YND1 – Golgi apyrase in Saccharomyces cerevisiae

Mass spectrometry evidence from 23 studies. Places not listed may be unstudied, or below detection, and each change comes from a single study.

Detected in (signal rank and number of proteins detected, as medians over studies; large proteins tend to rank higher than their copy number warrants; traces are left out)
• cultured cells — rank 2000 of 3700 (13 studies, middle half 1100 to 2400)

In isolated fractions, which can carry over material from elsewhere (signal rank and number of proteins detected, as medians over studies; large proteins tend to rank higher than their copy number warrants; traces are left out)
• cultured cells, carbonate-washed membranes — rank 450 of 2900 (1 study)
• cultured cells, 24,000 g pellet — rank 700 of 3400 (1 study)
• cultured cells, 12,000 g pellet — rank 850 of 3600 (1 study)

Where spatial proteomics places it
• Golgi apparatus — yeast cells
• golgi apparatus — yeast cells

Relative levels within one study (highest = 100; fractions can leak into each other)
• fractions of cultured cells: carbonate-washed membranes 100, ER membranes, Rtn1 immunoisolation 73, crude membranes 42, whole 16
• fractions of cultured cells: 24,000 g pellet 100, 12,000 g pellet 82, 78,000 g pellet 39, cytosol 31, down to 1,000 g pellet 13

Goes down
• tunicamycin (4 h) vs untreated, in rpn4 deletion cells [wild-type Saccharomyces cerevisiae cells grown in SCD medium]: 1.8x (n=4)
• 2 h glycerol at 37°C vs glucose, wild type [Saccharomyces cerevisiae BY4741 cells]: 1.6x (n=4)
• desiccated and rehydrated soluble fraction vs total lysate [clarified lysate of Saccharomyces cerevisiae BY4742 cells from log-phase culture]: 2.7x (n=3)
• oleate vs glucose as carbon source [whole cells of Saccharomyces cerevisiae strain BY4741]: quantified only in glucose (n=4)
• prior heat shock vs no heat shock, 1 h glucose starvation [haploid Saccharomyces cerevisiae cells grown in SCD medium]: 1.5x (n=4)

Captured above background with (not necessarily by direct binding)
• ALFA-tagged Lcb1 pull-down vs untagged control pull-down [anti-ALFA pull-downs from Saccharomyces cerevisiae cells]: quantified only in Lcb1 wild type (n=3)
• Pex3-TurboID pull-down vs control without TurboID, both with 100 µM biotin for 3 h [streptavidin pull-downs from Saccharomyces cerevisiae cells overexpressing Pex3 under the TEF1 promoter, grown in YPAD with biotin]: quantified only in Pex3-TurboID (n=3)

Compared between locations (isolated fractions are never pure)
• Elo3-isolated ER membranes vs whole cell lysate [Saccharomyces cerevisiae cells expressing Elo3 bait grown in SCD complete medium]: 32x higher (n=3)
• Rtn1-isolated ER membranes vs whole cell lysate [Saccharomyces cerevisiae cells expressing Rtn1 bait grown in SCD complete medium]: 27x higher (n=3)

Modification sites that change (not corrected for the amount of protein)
• S579 phosphorylation (P40009): 8 days of starvation vs exponential growth, both untreated [Saccharomyces cerevisiae cells grown in SD medium]: 5.7x lower (n=3)
• S579 phosphorylation (P40009): heat shock vs exponential growth, both untreated [Saccharomyces cerevisiae cells grown in SD medium]: 2x lower (n=3)
• S616 phosphorylation (P40009): nitrogen starvation vs exponential growth, wild type [Saccharomyces cerevisiae wild-type cells grown in synthetic dextrose complete medium]: 3.1x lower (n=6)